Ser-Pro

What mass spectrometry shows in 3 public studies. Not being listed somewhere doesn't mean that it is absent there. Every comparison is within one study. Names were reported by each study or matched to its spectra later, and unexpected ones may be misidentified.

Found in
- cultured cells (Eggerthella lenta) | 1 study
- cultured cells (Fusobacterium nucleatum) | 1 study
- feces (Homo sapiens) | 1 study
- small intestine lumen (microbial community with Homo sapiens) | 1 study
- stool (microbial community with Homo sapiens) | 1 study